**Rattus norvegicus Cers2 (Ceramide synthase 2) [G3V8V4]**

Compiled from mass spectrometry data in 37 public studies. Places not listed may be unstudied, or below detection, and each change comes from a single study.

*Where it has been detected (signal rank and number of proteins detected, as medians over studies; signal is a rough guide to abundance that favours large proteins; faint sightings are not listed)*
* INS-1E cells: #1300 of 10000 (1 study)
* RCS cells: #1100 of 3400 (1 study)
* cultured neuronal cells: #1500 of 6300 (1 study)
* NR8383 cells: #1700 of 6000 (1 study)
* primary hepatocytes: #1000 of 2200 (1 study)
* prostate: #1400 of 3900 (1 study)
* liver: #1400 of 3700 (7 studies, 770 to 2400)
* R28 cells: #1600 of 4200 (1 study)
* kidney: #2300 of 7300 (3 studies, 800 to 2600)
* kidney tubules: #2300 of 5900 (1 study)
* trigeminal ganglion: #2100 of 4800 (1 study)
* spinal cord: #2500 of 6700 (2 studies, 2300 to 2700)
* glomerulus: #2400 of 6200 (1 study)
* cardiac fibroblasts: #1700 of 2800 (1 study)
* astrocytes: #2000 of 3700 (1 study)
* INS-1 cells: #2300 of 5000 (1 study)
* submandibular gland: #2300 of 4700 (1 study)
* oligodendrocyte precursor cells: #2000 of 3400 (1 study)
* atrial cardiomyocytes: #2300 of 4400 (1 study)
* cardiomyocytes: #2400 of 4200 (2 studies, 1800 to 3000)
* lung: #3300 of 7600 (2 studies, 3100 to 3600)
* bone marrow mesenchymal stromal cells: #3400 of 7300 (1 study)
* heart: #4100 of 6500 (2 studies, 3700 to 4500)
* primitive heart tube: #4600 of 7100 (1 study)
* heart primordium: #4900 of 7200 (1 study)
* hippocampus: #5400 of 8500 (2 studies, 5000 to 5700)

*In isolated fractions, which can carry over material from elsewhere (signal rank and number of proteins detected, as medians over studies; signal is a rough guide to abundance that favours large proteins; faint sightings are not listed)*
* L6 myoblasts, membranes: #520 of 6200 (1 study)
* liver, microsomes: #490 of 5400 (1 study)
* INS-1E cells, membranes: #660 of 9300 (1 study)
* INS-1E cells, nucleus: #2800 of 9300 (1 study)

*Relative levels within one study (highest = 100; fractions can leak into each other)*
* fractions of INS-1E cells: membranes 100, whole 47, nucleus 16

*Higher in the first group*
* angiotumoroid (tumor cells plus microvascular fragments) vs microvascular fragment spheroid — angiotumoroids of primary rat breast tumor cells co-cultured with adipose-derived microvascular fragments in low-attachment culture vs spheroids of rat adipose-derived microvascular fragments grown in low-attachment culture — 1.9-fold (n=4)
* bile acid diet (1% w/w, 10 days) vs control diet — colonic epithelial cells isolated from male Wistar Munich rats — 1.4-fold (n=5)

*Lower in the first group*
* 3 days of differentiation vs undifferentiated myoblasts — membrane-enriched fraction of rat L6 myoblast cell line differentiated into myotubes — 1.7-fold (n=3)
* 7-day myotubes vs undifferentiated myoblasts — membrane-enriched fraction of rat L6 myoblast cell line differentiated into myotubes — 2.4-fold (n=3)
* Torin1 vs untreated, wild type — rat RCS chondrosarcoma cells — 1.5-fold (n=4)

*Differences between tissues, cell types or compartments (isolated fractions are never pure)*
* membrane fraction vs total lysate — Rattus norvegicus INS-1E cells — 1.7-fold higher (n=3)
* nucleus vs total lysate — Rattus norvegicus INS-1E cells — 3.1-fold lower (n=3)
* kidney vs liver — Rattus norvegicus — 5-fold lower (n=3)
* lung vs kidney — Rattus norvegicus — 1.8-fold lower (n=4)
* testis vs liver — Rattus norvegicus — quantified only in liver (n=3)